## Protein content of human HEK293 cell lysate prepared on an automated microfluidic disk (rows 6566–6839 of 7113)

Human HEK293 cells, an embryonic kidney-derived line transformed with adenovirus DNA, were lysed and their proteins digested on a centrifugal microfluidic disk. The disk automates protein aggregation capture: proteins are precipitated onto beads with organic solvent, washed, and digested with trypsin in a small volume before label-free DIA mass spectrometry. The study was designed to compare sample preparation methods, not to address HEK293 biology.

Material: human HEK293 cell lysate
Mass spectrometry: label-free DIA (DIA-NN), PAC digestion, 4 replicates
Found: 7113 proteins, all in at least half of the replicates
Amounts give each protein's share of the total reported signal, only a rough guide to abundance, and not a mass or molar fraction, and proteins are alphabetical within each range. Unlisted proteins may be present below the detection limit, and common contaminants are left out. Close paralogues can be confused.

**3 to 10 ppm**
ABAT 4-aminobutyrate aminotransferase, mitochondrial
ABCB1 ATP-dependent translocase ABCB1
ABCD4 Lysosomal cobalamin transporter ABCD4
ABHD5 1-acylglycerol-3-phosphate O-acyltransferase ABHD5
ACAD10 Acyl-CoA dehydrogenase family member 10
ADAP1 Arf-GAP with dual PH domain-containing protein 1
AKIRIN2 Akirin-2
ALG11 GDP-Man:Man(3)GlcNAc(2)-PP-Dol alpha-1,2-mannosyltransferase
ALG12 Dol-P-Man:Man(7)GlcNAc(2)-PP-Dol alpha-1,6-mannosyltransferase
ANGEL1 Protein angel homolog 1
ANO6 Anoctamin-6
AP4M1 AP-4 complex subunit mu-1
APBA3 Amyloid-beta A4 precursor protein-binding family A member 3
ARFGEF3 Brefeldin A-inhibited guanine nucleotide-exchange protein 3
ARHGAP12 Rho GTPase-activating protein 12
ARL6 ADP-ribosylation factor-like protein 6
ASAP1 Arf-GAP with SH3 domain, ANK repeat and PH domain-containing protein 1
ATP8A1 Phospholipid-transporting ATPase IA
ATP9A Probable phospholipid-transporting ATPase IIA
ATXN1L Ataxin-1-like
AZI2 5-azacytidine-induced protein 2
BLTP3B Bridge-like lipid transfer protein family member 3B
C6orf47 Uncharacterized protein C6orf47
C8orf82 UPF0598 protein C8orf82
CA13 Carbonic anhydrase 13
CACHD1 VWFA and cache domain-containing protein 1
CAMK1D Calcium/calmodulin-dependent protein kinase type 1D
CAMKMT Calmodulin-lysine N-methyltransferase
CARD9 Caspase recruitment domain-containing protein 9
CAVIN1 Caveolae-associated protein 1
CCDC186 Coiled-coil domain-containing protein 186
CDCA7L Cell division cycle-associated 7-like protein
CDKN2C Cyclin-dependent kinase 4 inhibitor C
CDR2 Cerebellar degeneration-related protein 2
CEP164 Centrosomal protein of 164 kDa
CEP192 Centrosomal protein of 192 kDa
CFAP97 Cilia- and flagella-associated protein 97
CLEC16A Protein CLEC16A
CMIP C-Maf-inducing protein
CNNM4 Metal transporter CNNM4
CNRIP1 CB1 cannabinoid receptor-interacting protein 1
COCH Cochlin
COL18A1 Collagen alpha-1(XVIII) chain
COMMD7 COMM domain-containing protein 7
CPLX1 Complexin-1
CREG1 Protein CREG1
CRYL1 Lambda-crystallin homolog
CTNNBIP1 Beta-catenin-interacting protein 1
CUL9 Cullin-9
DAB2IP Disabled homolog 2-interacting protein
DCAF12 DDB1- and CUL4-associated factor 12
DDX11L8 Putative ATP-dependent DNA helicase DDX11-like protein 8
DEF6 Differentially expressed in FDCP 6 homolog
DIPK2A Divergent protein kinase domain 2A
DISC1 Disrupted in schizophrenia 1 protein
DNAJC12 DnaJ homolog subfamily C member 12
DPY19L3 Protein C-mannosyl-transferase DPY19L3
DPYSL3 Dihydropyrimidinase-related protein 3
EFNB2 Ephrin-B2
ELK1 ETS domain-containing protein Elk-1
ENOSF1 Mitochondrial enolase superfamily member 1
EOGT EGF domain-specific O-linked N-acetylglucosamine transferase
EPHA4 Ephrin type-A receptor 4
EPHB2 Ephrin type-B receptor 2
ERICH1 Glutamate-rich protein 1
ESRRA Steroid hormone receptor ERR1
FAS Tumor necrosis factor receptor superfamily member 6
FBXL20 F-box/LRR-repeat protein 20
FBXO21 F-box only protein 21
FCHSD2 F-BAR and double SH3 domains protein 2
FCSK L-fucose kinase
FREM2 FRAS1-related extracellular matrix protein 2
GALNS N-acetylgalactosamine-6-sulfatase
GEN1 Flap endonuclease GEN homolog 1
GOLGA7 Golgin subfamily A member 7
GPAM Glycerol-3-phosphate acyltransferase 1, mitochondrial
GPAT3 Glycerol-3-phosphate acyltransferase 3
GSPT2 Eukaryotic peptide chain release factor GTP-binding subunit ERF3B
HEATR5A HEAT repeat-containing protein 5A
HES1 Transcription factor HES-1
HMBOX1 Homeobox-containing protein 1
HROB Homologous recombination OB-fold protein
HYI Putative hydroxypyruvate isomerase
ICE1 Little elongation complex subunit 1
IFT88 Intraflagellar transport protein 88 homolog
INPP5E Phosphatidylinositol polyphosphate 5-phosphatase type IV
INTS15 Integrator complex subunit 15
IRAK4 Interleukin-1 receptor-associated kinase 4
ITPRIPL1 Inositol 1,4,5-trisphosphate receptor-interacting protein-like 1
KAT6B Histone acetyltransferase KAT6B
LDAH Lipid droplet-associated hydrolase
LIG4 DNA ligase 4
LIPE Hormone-sensitive lipase
LMF1 Lipase maturation factor 1
LRIG2 Leucine-rich repeats and immunoglobulin-like domains protein 2
MANBAL Protein MANBAL
MAPDA N6-Methyl-AMP deaminase
MAU2 MAU2 chromatid cohesion factor homolog
MBD4 Methyl-CpG-binding domain protein 4
MBOAT2 Membrane-bound glycerophospholipid O-acyltransferase 2
MED19 Mediator of RNA polymerase II transcription subunit 19
MED28 Mediator of RNA polymerase II transcription subunit 28
MED31 Mediator of RNA polymerase II transcription subunit 31
MFSD10 Major facilitator superfamily domain-containing protein 10
MNT Max-binding protein MNT
MSL2 E3 ubiquitin-protein ligase MSL2
MTCL2 Microtubule cross-linking factor 2
MTMR12 Myotubularin-related protein 12
MYD88 Myeloid differentiation primary response protein MyD88
MYO19 Unconventional myosin-XIX
MZT1 Mitotic-spindle organizing protein 1
NABP2 SOSS complex subunit B1
NAT1 Arylamine N-acetyltransferase 1
NBEA Neurobeachin
NDEL1 Nuclear distribution protein nudE-like 1
NDUFAF5 Arginine-hydroxylase NDUFAF5, mitochondrial
NECTIN3 Nectin-3
NGEF Ephexin-1
NUS1 Dehydrodolichyl diphosphate synthase complex subunit NUS1
OXLD1 Oxidoreductase-like domain-containing protein 1
PCMTD2 Protein-L-isoaspartate O-methyltransferase domain-containing protein 2
PIGU GPI-anchor transamidase component PIGU
PLEKHA7 Pleckstrin homology domain-containing family A member 7
PLEKHG4 Puratrophin-1
POC5 Centrosomal protein POC5
POLL DNA polymerase lambda
PPP1R16A Protein phosphatase 1 regulatory subunit 16A
PRXL2C Peroxiredoxin-like 2C
PTS 6-pyruvoyl tetrahydrobiopterin synthase
RAB22A Ras-related protein Rab-22A
RAD1 Cell cycle checkpoint protein RAD1
RBBP9 Serine hydrolase RBBP9
RPUSD4 Pseudouridylate synthase RPUSD4, mitochondrial
RTTN Rotatin
S100PBP S100P-binding protein
SALL1 Sal-like protein 1
SC5D Lathosterol oxidase
SCFD2 Sec1 family domain-containing protein 2
SDHD Succinate dehydrogenase [ubiquinone] cytochrome b small subunit, mitochondrial
SETMAR Histone-lysine N-methyltransferase SETMAR
SFR1 Swi5-dependent recombination DNA repair protein 1 homolog
SGO2 Shugoshin 2
SH3RF1 E3 ubiquitin-protein ligase SH3RF1
SIK3 Serine/threonine-protein kinase SIK3
SIL1 Nucleotide exchange factor SIL1
SIN3B Paired amphipathic helix protein Sin3b
SKA1 SKA complex subunit 1
SLC19A2 Thiamine transporter 1
SMAD3 Mothers against decapentaplegic homolog 3
SMIM1 Small integral membrane protein 1
SMPD1 Sphingomyelin phosphodiesterase
SOX5 Transcription factor SOX-5
SOX9 Transcription factor SOX-9
SPPL2B Signal peptide peptidase-like 2B
STK33 Serine/threonine-protein kinase 33
STON1 Stonin-1
SYNE3 Nesprin-3
SYNJ2 Synaptojanin-2
SZT2 KICSTOR complex protein SZT2
TAX1BP1 Tax1-binding protein 1
TENT2 Poly(A) RNA polymerase GLD2
TEX2 Testis-expressed protein 2
TFPT TCF3 fusion partner
TGFBR1 TGF-beta receptor type-1
TGFBR3 Transforming growth factor beta receptor type 3
TMEM63A Mechanosensitive cation channel TMEM63A
TPCN1 Two pore channel protein 1
TRAF7 E3 ubiquitin-protein ligase TRAF7
TVP23C Golgi apparatus membrane protein TVP23 homolog C
TYK2 Non-receptor tyrosine-protein kinase TYK2
UBE2J2 Ubiquitin-conjugating enzyme E2 J2
UBXN8 UBX domain-containing protein 8
UGGT2 UDP-glucose:glycoprotein glucosyltransferase 2
USP37 Ubiquitin carboxyl-terminal hydrolase 37
USP38 Ubiquitin carboxyl-terminal hydrolase 38
WDFY3 WD repeat and FYVE domain-containing protein 3
WRAP73 WD repeat-containing protein WRAP73
ZCCHC4 rRNA N(6)-adenosine-methyltransferase ZCCHC4
ZFP2 Zinc finger protein ZFP2
ZNF445 Zinc finger protein 445
ZNF688 Zinc finger protein 688
ZNF696 Zinc finger protein 696
ZNF706 Zinc finger protein 706
ZYG11B Protein zyg-11 homolog B

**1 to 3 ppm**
ABHD4 (Lyso)-N-acylphosphatidylethanolamine lipase
AHDC1 Transcription factor Gibbin
ALKBH8 tRNA (carboxymethyluridine(34)-5-O)-methyltransferase ALKBH8
AP5S1 AP-5 complex subunit sigma-1
ARG1 Arginase-1
ASTE1 Single-strand DNA endonuclease ASTE1
ATRN Attractin
BAZ2B Bromodomain adjacent to zinc finger domain protein 2B
BNIP3 BCL2/adenovirus E1B 19 kDa protein-interacting protein 3
BRWD3 Bromodomain and WD repeat-containing protein 3
C2orf76 UPF0538 protein C2orf76
CABLES1 CDK5 and ABL1 enzyme substrate 1
CARMIL2 Capping protein, Arp2/3 and myosin-I linker protein 2
CBX6 Chromobox protein homolog 6
CCDC14 Coiled-coil domain-containing protein 14
CCDC92 Coiled-coil domain-containing protein 92
CDC6 Cell division control protein 6 homolog
CLMN Calmin
CNTFR Ciliary neurotrophic factor receptor subunit alpha
COX11 Cytochrome c oxidase assembly protein COX11, mitochondrial
CRACD Capping protein-inhibiting regulator of actin dynamics
DNAJB14 DnaJ homolog subfamily B member 14
DTNB Dystrobrevin beta
ELMO1 Engulfment and cell motility protein 1
ENPP4 Bis(5'-adenosyl)-triphosphatase ENPP4
FAM118A Protein FAM118A
FANCA Fanconi anemia group A protein
FBXO11 F-box only protein 11
FCGRT IgG receptor FcRn large subunit p51
FGD4 FYVE, RhoGEF and PH domain-containing protein 4
FIG4 Polyphosphoinositide phosphatase
FIRRM FIGNL1-interacting regulator of recombination and mitosis
FMN2 Formin-2
FMNL2 Formin-like protein 2
GLI3 Transcriptional activator GLI3
GMIP GEM-interacting protein
H6PD GDH/6PGL endoplasmic bifunctional protein
HID1 Protein HID1
HOMER2 Homer protein homolog 2
HPS5 BLOC-2 complex member HPS5
JCAD Junctional cadherin 5-associated protein
KIF16B Kinesin-like protein KIF16B
KRBA1 Protein KRBA1
LIX1L LIX1-like protein
MATK Megakaryocyte-associated tyrosine-protein kinase
MB21D2 Nucleotidyltransferase MB21D2
MTCL1 Microtubule cross-linking factor 1
NPRL3 GATOR1 complex protein NPRL3
PDE3B cGMP-inhibited 3',5'-cyclic phosphodiesterase 3B
PGBD5 PiggyBac transposable element-derived protein 5
PHC3 Polyhomeotic-like protein 3
PLEKHH3 Pleckstrin homology domain-containing family H member 3
POMGNT2 Protein O-linked-mannose beta-1,4-N-acetylglucosaminyltransferase 2
POMK Protein O-mannose kinase
PPP1R12C Protein phosphatase 1 regulatory subunit 12C
PPTC7 Protein phosphatase PTC7 homolog
PRDM15 PR domain zinc finger protein 15
PTEN Phosphatidylinositol 3,4,5-trisphosphate 3-phosphatase and dual-specificity protein phosphatase PTEN
PYROXD1 Pyridine nucleotide-disulfide oxidoreductase domain-containing protein 1
RAB27A Ras-related protein Rab-27A
RAPGEF2 Rap guanine nucleotide exchange factor 2
RC3H2 Roquin-2
RLF Zinc finger protein Rlf
RNF168 E3 ubiquitin-protein ligase RNF168
RRAS Ras-related protein R-Ras
SERF1A Small EDRK-rich factor 1
SLC20A2 Sodium-dependent phosphate transporter 2
SNAPC4 snRNA-activating protein complex subunit 4
SNX24 Sorting nexin-24
SPPL2A Signal peptide peptidase-like 2A
SREBF2 Sterol regulatory element-binding protein 2
STN1 CST complex subunit STN1
TAP2 Antigen peptide transporter 2
TBC1D1 TBC1 domain family member 1
THEMIS2 Protein THEMIS2
TMCO6 Transmembrane and coiled-coil domain-containing protein 6
TMEM135 Transmembrane protein 135
TRIM32 E3 ubiquitin-protein ligase TRIM32
TRIM5 Tripartite motif-containing protein 5
TRIT1 tRNA dimethylallyltransferase
ULK1 Serine/threonine-protein kinase ULK1
UNC93B1 Protein unc-93 homolog B1
WDR20 WD repeat-containing protein 20
WHR1 Winged helix repair factor 1
XYLT2 Xylosyltransferase 2
ZBTB18 Zinc finger and BTB domain-containing protein 18
ZKSCAN4 Zinc finger protein with KRAB and SCAN domains 4
ZNF775 Zinc finger protein 775
ZNF791 Zinc finger protein 791
ZSCAN26 Zinc finger and SCAN domain-containing protein 26